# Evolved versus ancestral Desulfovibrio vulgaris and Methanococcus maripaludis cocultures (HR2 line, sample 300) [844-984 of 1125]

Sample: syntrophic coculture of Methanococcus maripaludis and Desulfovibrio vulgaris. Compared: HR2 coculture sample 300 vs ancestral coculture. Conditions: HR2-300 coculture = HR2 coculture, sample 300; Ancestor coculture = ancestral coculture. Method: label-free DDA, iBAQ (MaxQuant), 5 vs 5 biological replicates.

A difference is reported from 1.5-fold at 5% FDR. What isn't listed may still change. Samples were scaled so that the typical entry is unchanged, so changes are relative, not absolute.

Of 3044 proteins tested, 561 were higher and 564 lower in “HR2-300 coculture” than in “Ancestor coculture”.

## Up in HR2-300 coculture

| Gene | Name | Organism | Fold change | Consistent replicates | q |
| --- | --- | --- | --- | --- | --- |
| murA | UDP-N-acetylglucosamine 1-carboxyvinyltransferase | Nitratidesulfovibrio vulgaris | 1.8-fold | 5/5 | 0.0009 |
| DVU_0995 | ThiJ/PfpI family protein | Nitratidesulfovibrio vulgaris | 1.8-fold | 5/5 | 7e-05 |
| DVU_1195 | Lipoprotein, putative | Nitratidesulfovibrio vulgaris | 1.8-fold | 5/5 | 0.006 |
| DVU_0993 | Uncharacterized protein | Nitratidesulfovibrio vulgaris | 1.8-fold | 5/5 | 0.03 |
| nadE | NH(3)-dependent NAD(+) synthetase | Methanococcus maripaludis | 1.8-fold | 5/5 | 0.02 |
| DVU_2064 | Oxidoreductase, 2-nitropropane dioxygenase family | Nitratidesulfovibrio vulgaris | 1.8-fold | 5/5 | 0.0007 |
| MMP0431 | Rhodopsin-like GPCR superfamily:Beta-lactamase-like | Methanococcus maripaludis | 1.8-fold | 5/5 | 0.003 |
| cofH1 | 5-amino-6-(D-ribitylamino)uracil--L-tyrosine 4-hydroxyphenyl transferase 1 | Methanococcus maripaludis | 1.8-fold | 5/5 | 0.03 |
| DVU_0722 | Response regulator | Nitratidesulfovibrio vulgaris | 1.8-fold | 5/5 | 0.0008 |
| MMP1159 | Ferritin | Methanococcus maripaludis | 1.8-fold | 4/5 | 0.05 |
| atpD | ATP synthase subunit beta | Nitratidesulfovibrio vulgaris | 1.8-fold | 5/5 | 4e-05 |
| cbiX | Sirohydrochlorin cobaltochelatase | Methanococcus maripaludis | 1.8-fold | 5/5 | 0.01 |
| DVU_0061 | Efflux pump membrane transporter | Nitratidesulfovibrio vulgaris | 1.8-fold | 5/5 | 0.0004 |
| cheA-3 | Histidine kinase | Nitratidesulfovibrio vulgaris | 1.8-fold | 5/5 | 1e-05 |
| DVU_0826 | Glycolate oxidase, iron-sulfur subunit, putative | Nitratidesulfovibrio vulgaris | 1.8-fold | 5/5 | 0.02 |
| MMP0827 | Uncharacterized protein | Methanococcus maripaludis | 1.8-fold | 5/5 | 0.0009 |
| cheV-2 | Chemotaxis protein CheV | Nitratidesulfovibrio vulgaris | 1.8-fold | 5/5 | 0.01 |
| ftsZ | Cell division protein FtsZ | Methanococcus maripaludis | 1.8-fold | 5/5 | 2e-06 |
| DVU_2820 | Amidohydrolase family protein | Nitratidesulfovibrio vulgaris | 1.8-fold | 5/5 | 0.002 |
| DVU_0278 | Glyoxalase family protein | Nitratidesulfovibrio vulgaris | 1.8-fold | 5/5 | 3e-05 |
| ahbA | Siroheme decarboxylase alpha subunit | Nitratidesulfovibrio vulgaris | 1.8-fold | 5/5 | 8e-06 |
| ribH | 6,7-dimethyl-8-ribityllumazine synthase | Nitratidesulfovibrio vulgaris | 1.8-fold | 5/5 | 3e-05 |
| idsA | Bifunctional short chain isoprenyl diphosphate synthase | Methanococcus maripaludis | 1.8-fold | 5/5 | 0.003 |
| DVU_0637 | FAD-dependent protein C-terminal domain-containing protein | Nitratidesulfovibrio vulgaris | 1.8-fold | 5/5 | 0.001 |
| DVU_1220 | Nitroreductase family protein | Nitratidesulfovibrio vulgaris | 1.7-fold | 5/5 | 6e-06 |
| MMP1156 | CMD domain-containing protein | Methanococcus maripaludis | 1.7-fold | 5/5 | 6e-06 |
| DVU_3111 | Transcriptional regulator, Crp/Fnr family | Nitratidesulfovibrio vulgaris | 1.7-fold | 5/5 | 0.04 |
| DVU_3356 | NAD-dependent epimerase/dehydratase family protein | Nitratidesulfovibrio vulgaris | 1.7-fold | 5/5 | 0.003 |
| panC | Pantothenate synthetase | Nitratidesulfovibrio vulgaris | 1.7-fold | 5/5 | 0.01 |
| DVU_2763 | TPR/GGDEF domain protein | Nitratidesulfovibrio vulgaris | 1.7-fold | 5/5 | 0.0001 |
| DVU_1222 | Uncharacterized protein | Nitratidesulfovibrio vulgaris | 1.7-fold | 5/5 | 0.02 |
| MMP0413 | Methyl-accepting chemotaxis protein | Methanococcus maripaludis | 1.7-fold | 5/5 | 0.008 |
| surE | 5'-nucleotidase SurE | Methanococcus maripaludis | 1.7-fold | 5/5 | 0.02 |
| DVU_0047 | Flagellar protein FliL | Nitratidesulfovibrio vulgaris | 1.7-fold | 5/5 | 0.003 |
| DVU_2148 | CBS/transporter associated domain protein | Nitratidesulfovibrio vulgaris | 1.7-fold | 5/5 | 0.04 |
| uppS | Isoprenyl transferase | Nitratidesulfovibrio vulgaris | 1.7-fold | 5/5 | 0.02 |
| DVU_3033 | Iron-sulfur cluster-binding protein | Nitratidesulfovibrio vulgaris | 1.7-fold | 5/5 | 3e-06 |
| asnS | Asparagine--tRNA ligase | Nitratidesulfovibrio vulgaris | 1.7-fold | 5/5 | 0.0001 |
| porB | Pyruvate oxidoreductase (Synthase) subunit beta | Methanococcus maripaludis | 1.7-fold | 5/5 | 0.003 |
| DVU_3347 | Pyruvate ferredoxin/flavodoxin oxidoreductase family protein | Nitratidesulfovibrio vulgaris | 1.7-fold | 5/5 | 3e-05 |
| bioD | ATP-dependent dethiobiotin synthetase BioD | Methanococcus maripaludis | 1.7-fold | 5/5 | 0.05 |
| DVU_1945 | Pyruvate ferredoxin oxidoreductase, alpha subunit, putative | Nitratidesulfovibrio vulgaris | 1.7-fold | 5/5 | 0.02 |
| gmk | Guanylate kinase | Nitratidesulfovibrio vulgaris | 1.7-fold | 5/5 | 0.003 |
| MMP1211 | Hydroxymethylglutaryl-CoA synthase | Methanococcus maripaludis | 1.7-fold | 5/5 | 0.0002 |
| mch | Methenyltetrahydromethanopterin cyclohydrolase | Methanococcus maripaludis | 1.7-fold | 5/5 | 2e-06 |
| DVU_1985 | Conserved domain protein | Nitratidesulfovibrio vulgaris | 1.7-fold | 5/5 | 1e-05 |
| ilvC | Ketol-acid reductoisomerase (NADP(+)) | Nitratidesulfovibrio vulgaris | 1.7-fold | 5/5 | 1e-06 |
| trpB-2 | Tryptophan synthase beta chain | Nitratidesulfovibrio vulgaris | 1.7-fold | 5/5 | 0.0006 |
| DVU_2569 | Peptidyl-prolyl cis-trans isomerase | Nitratidesulfovibrio vulgaris | 1.7-fold | 5/5 | 0.03 |
| DVU_0780 | ATP synthase F0, B subunit, putative | Nitratidesulfovibrio vulgaris | 1.7-fold | 5/5 | 4e-06 |
| DVU_3349 | Pyruvate flavodoxin/ferredoxin oxidoreductase, thiamine diP-binding domain protein | Nitratidesulfovibrio vulgaris | 1.7-fold | 5/5 | 0.0002 |
| hpt | Hypoxanthine phosphoribosyltransferase | Nitratidesulfovibrio vulgaris | 1.7-fold | 5/5 | 0.0001 |
| atpF | ATP synthase subunit b | Nitratidesulfovibrio vulgaris | 1.7-fold | 5/5 | 9e-06 |
| DVU_1631 | Nucleotide-binding protein DVU_1631 | Nitratidesulfovibrio vulgaris | 1.7-fold | 5/5 | 0.01 |
| nusB | Transcription antitermination protein NusB | Nitratidesulfovibrio vulgaris | 1.7-fold | 5/5 | 2e-05 |
| DVU_1947 | Pyruvate ferredoxin oxidoreductase, gamma subunit, putative | Nitratidesulfovibrio vulgaris | 1.7-fold | 5/5 | 6e-05 |
| DVU_3290 | Conserved domain protein | Nitratidesulfovibrio vulgaris | 1.7-fold | 5/5 | 0.02 |
| DVU_2209 | Methyltransferase small | Nitratidesulfovibrio vulgaris | 1.7-fold | 5/5 | 0.03 |
| MMP0052 | CBS domain-containing protein | Methanococcus maripaludis | 1.7-fold | 5/5 | 0.006 |
| MMP1520 | ATP/GTP-binding site motif A (P-loop):HypB/UreG, nucleotide-binding:Hydrogenase accessory protein HypB | Methanococcus maripaludis | 1.7-fold | 5/5 | 0.008 |
| secD | Protein translocase subunit SecD | Nitratidesulfovibrio vulgaris | 1.7-fold | 5/5 | 0.0002 |
| ugd | UDP-glucose 6-dehydrogenase | Nitratidesulfovibrio vulgaris | 1.7-fold | 5/5 | 8e-06 |
| gap-2 | Glyceraldehyde-3-phosphate dehydrogenase | Nitratidesulfovibrio vulgaris | 1.7-fold | 5/5 | 7e-06 |
| DVU_1946 | Pyruvate ferredoxin oxidoreductase, beta subunit, putative | Nitratidesulfovibrio vulgaris | 1.7-fold | 5/5 | 0.002 |
| DVU_1583 | TPR domain protein | Nitratidesulfovibrio vulgaris | 1.7-fold | 5/5 | 0.02 |
| MMP1646 | Conserved hypothetical archaeal protein | Methanococcus maripaludis | 1.7-fold | 5/5 | 8e-06 |
| hmdII | H(2)-forming methylenetetrahydromethanopterin dehydrogenase related protein | Methanococcus maripaludis | 1.7-fold | 5/5 | 4e-05 |
| DVU_2247 | Alkyl hydroperoxide reductase C | Nitratidesulfovibrio vulgaris | 1.7-fold | 5/5 | 5e-06 |
| rfbB | dTDP-glucose 4,6-dehydratase | Nitratidesulfovibrio vulgaris | 1.7-fold | 5/5 | 0.0007 |
| MMP0349 | 2-hydroxyglutaryl-CoA dehydratase (Component A) related protein | Methanococcus maripaludis | 1.7-fold | 5/5 | 0.001 |
| gcvT | Glycine cleavage system T protein | Nitratidesulfovibrio vulgaris | 1.6-fold | 5/5 | 1e-05 |

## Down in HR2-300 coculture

| Symbol | Description | Matched species | Fold change | Consistent replicates | q |
| --- | --- | --- | --- | --- | --- |
| trpS | Tryptophan--tRNA ligase | Methanococcus maripaludis | 1.9-fold | 5/5 | 0.004 |
| ppiB-1 | Peptidyl-prolyl cis-trans isomerase | Nitratidesulfovibrio vulgaris | 1.9-fold | 5/5 | 0.001 |
| MMP0143 | DUF2117 domain-containing protein | Methanococcus maripaludis | 1.9-fold | 4/4 | 0.03 |
| iciA | Chromosome initiation inhibitor | Nitratidesulfovibrio vulgaris | 1.9-fold | 5/5 | 0.002 |
| DVU_3254 | PDZ domain protein | Nitratidesulfovibrio vulgaris | 1.9-fold | 5/5 | 0.03 |
| DVU_1683 | Uncharacterized protein | Nitratidesulfovibrio vulgaris | 1.9-fold | 5/5 | 0.004 |
| DVU_0682 | DNA-binding protein, putative | Nitratidesulfovibrio vulgaris | 1.9-fold | 5/5 | 5e-07 |
| tolQ-2 | TolQ protein | Nitratidesulfovibrio vulgaris | 1.8-fold | 5/5 | 4e-05 |
| DVU_2177 | Uncharacterized protein | Nitratidesulfovibrio vulgaris | 1.8-fold | 5/5 | 0.04 |
| cooF | Iron-sulfur protein CooF | Nitratidesulfovibrio vulgaris | 1.8-fold | 5/5 | 9e-06 |
| glnB-1 | Nitrogen regulatory protein P-II | Nitratidesulfovibrio vulgaris | 1.8-fold | 5/5 | 0.009 |
| rpo1C | DNA-directed RNA polymerase subunit Rpo1C | Methanococcus maripaludis | 1.8-fold | 5/5 | 1e-05 |
| DVU_0539 | Sigma-54 dependent DNA-binding response regulator | Nitratidesulfovibrio vulgaris | 1.8-fold | 5/5 | 0.006 |
| DVU_3158 | VacJ lipoprotein, putative | Nitratidesulfovibrio vulgaris | 1.8-fold | 5/5 | 0.01 |
| rtcB | tRNA-splicing ligase RtcB | Methanococcus maripaludis | 1.8-fold | 5/5 | 0.0006 |
| MMP1120 | Histidine kinase | Methanococcus maripaludis | 1.8-fold | 5/5 | 0.03 |
| MMP0567 | Acyl-CoA thioester hydrolase | Methanococcus maripaludis | 1.8-fold | 5/5 | 0.001 |
| tal | Probable transaldolase | Methanococcus maripaludis | 1.8-fold | 5/5 | 0.0005 |
| pyrE | Orotate phosphoribosyltransferase | Methanococcus maripaludis | 1.8-fold | 5/5 | 0.0003 |
| DVU_1121 | tRNA_anti-like | Nitratidesulfovibrio vulgaris | 1.8-fold | 5/5 | 0.0008 |
| DVU_0173 | Thiosulfate reductase, putative | Nitratidesulfovibrio vulgaris | 1.8-fold | 5/5 | 0.0009 |
| DVU_1019 | Conserved domain protein | Nitratidesulfovibrio vulgaris | 1.8-fold | 5/5 | 0.03 |
| fwdC | Tungsten-containing formylmethanofuran dehydrogenase 2 subunit C | Methanococcus maripaludis | 1.8-fold | 5/5 | 0.005 |
| DVU_2019 | MIT_C domain-containing protein | Nitratidesulfovibrio vulgaris | 1.8-fold | 5/5 | 0.008 |
| hisS | Histidine--tRNA ligase | Nitratidesulfovibrio vulgaris | 1.8-fold | 5/5 | 0.0004 |
| MMP1635 | Thioredoxin:Glutaredoxin:Thioredoxins/glutaredoxi n | Methanococcus maripaludis | 1.8-fold | 5/5 | 0.006 |
| DVU_0552 | Glyco_trans_2-like domain-containing protein | Nitratidesulfovibrio vulgaris | 1.8-fold | 5/5 | 0.02 |
| DVU_1942 | DAK2 domain/degV family protein | Nitratidesulfovibrio vulgaris | 1.8-fold | 5/5 | 0.05 |
| acd | Acetate--CoA ligase (ADP-forming) | Methanococcus maripaludis | 1.8-fold | 5/5 | 0.01 |
| MMP1241 | Uncharacterized protein | Methanococcus maripaludis | 1.8-fold | 5/5 | 0.001 |
| DVU_0887 | Murein hydrolase A | Nitratidesulfovibrio vulgaris | 1.8-fold | 5/5 | 0.002 |
| DVU_0062 | RND efflux system, outer membrane protein, NodT family | Nitratidesulfovibrio vulgaris | 1.8-fold | 5/5 | 0.001 |
| DVU_2973 | Integration host factor, beta subunit | Nitratidesulfovibrio vulgaris | 1.8-fold | 5/5 | 0.004 |
| rplP | Large ribosomal subunit protein uL16 | Nitratidesulfovibrio vulgaris | 1.8-fold | 5/5 | 0.005 |
| MMP0213 | Triphosphoribosyl-dephospho-CoA synthetase related protein | Methanococcus maripaludis | 1.8-fold | 5/5 | 0.04 |
| MMP0023 | ClpP class serine protease | Methanococcus maripaludis | 1.8-fold | 5/5 | 0.02 |
| DVU_0725 | Thioredox_DsbH domain-containing protein | Nitratidesulfovibrio vulgaris | 1.8-fold | 5/5 | 0.002 |
| ruvB | Holliday junction branch migration complex subunit RuvB | Nitratidesulfovibrio vulgaris | 1.8-fold | 5/5 | 0.03 |
| DVU_3216 | Histidine kinase | Nitratidesulfovibrio vulgaris | 1.8-fold | 5/5 | 0.004 |
| guaAB | GMP synthase [glutamine-hydrolyzing] subunit B | Methanococcus maripaludis | 1.8-fold | 5/5 | 0.0003 |
| MMP0489 | Uncharacterized protein | Methanococcus maripaludis | 1.7-fold | 5/5 | 0.0002 |
| DVU_0294 | Glycosyl transferase, group 2 family protein | Nitratidesulfovibrio vulgaris | 1.7-fold | 5/5 | 0.03 |
| DVU_0620 | Endoribonuclease, L-PSP family | Nitratidesulfovibrio vulgaris | 1.7-fold | 5/5 | 0.004 |
| hisC | Histidinol-phosphate aminotransferase | Methanococcus maripaludis | 1.7-fold | 5/5 | 0.002 |
| DVU_2175 | Adenine specific DNA methyltransferase, putative | Nitratidesulfovibrio vulgaris | 1.7-fold | 5/5 | 0.0008 |
| DVU_2497 | Lipoprotein, putative | Nitratidesulfovibrio vulgaris | 1.7-fold | 5/5 | 0.0002 |
| rpsC | Small ribosomal subunit protein uS3 | Nitratidesulfovibrio vulgaris | 1.7-fold | 5/5 | 8e-07 |
| pycA | Pyruvate carboxylase subunit A | Methanococcus maripaludis | 1.7-fold | 5/5 | 0.0001 |
| rplK | Large ribosomal subunit protein uL11 | Nitratidesulfovibrio vulgaris | 1.7-fold | 5/5 | 0.0003 |
| lysA | Diaminopimelate decarboxylase | Methanococcus maripaludis | 1.7-fold | 5/5 | 0.002 |
| rpl23 | Large ribosomal subunit protein uL23 | Methanococcus maripaludis | 1.7-fold | 5/5 | 8e-05 |
| DVU_3071 | Oxidoreductase, FAD/iron-sulfur cluster-binding domain protein | Nitratidesulfovibrio vulgaris | 1.7-fold | 5/5 | 0.0001 |
| recN | DNA repair protein RecN | Nitratidesulfovibrio vulgaris | 1.7-fold | 5/5 | 0.009 |
| MMP1148 | Putative snRNP Sm-like protein | Methanococcus maripaludis | 1.7-fold | 5/5 | 0.002 |
| rps15 | Small ribosomal subunit protein uS15 | Methanococcus maripaludis | 1.7-fold | 5/5 | 0.001 |
| nac | Nascent polypeptide-associated complex protein | Methanococcus maripaludis | 1.7-fold | 5/5 | 0.004 |
| murI | Glutamate racemase | Nitratidesulfovibrio vulgaris | 1.7-fold | 5/5 | 0.003 |
| rplF | Large ribosomal subunit protein uL6 | Nitratidesulfovibrio vulgaris | 1.7-fold | 5/5 | 0.0002 |
| valS | Valine--tRNA ligase | Methanococcus maripaludis | 1.7-fold | 5/5 | 0.008 |
| MMP0055 | Conserved hypothetical Archael protein | Methanococcus maripaludis | 1.7-fold | 5/5 | 0.05 |
| DVU_3085 | Uncharacterized protein | Nitratidesulfovibrio vulgaris | 1.7-fold | 5/5 | 0.05 |
| rpl11 | Large ribosomal subunit protein uL11 | Methanococcus maripaludis | 1.7-fold | 5/5 | 6e-06 |
| DVU_3135 | Flavodoxin-like fold domain protein | Nitratidesulfovibrio vulgaris | 1.7-fold | 5/5 | 0.004 |
| hup-1 | Integration host factor subunit alpha | Nitratidesulfovibrio vulgaris | 1.7-fold | 5/5 | 9e-05 |
| DVU_3320 | Conserved domain protein | Nitratidesulfovibrio vulgaris | 1.7-fold | 5/5 | 0.02 |
| DVU_1022 | SUF system FeS assembly ATPase SufC, putative | Nitratidesulfovibrio vulgaris | 1.7-fold | 5/5 | 0.0001 |
| DVU_1012 | Hemolysin-type calcium-binding repeat protein | Nitratidesulfovibrio vulgaris | 1.7-fold | 5/5 | 1e-05 |
| DVU_2532 | Transcriptional regulator, MerR family | Nitratidesulfovibrio vulgaris | 1.7-fold | 5/5 | 0.02 |
| rpl32e | Large ribosomal subunit protein eL32 | Methanococcus maripaludis | 1.7-fold | 5/5 | 8e-05 |
| thi4 | Thiamine thiazole synthase | Methanococcus maripaludis | 1.7-fold | 5/5 | 0.009 |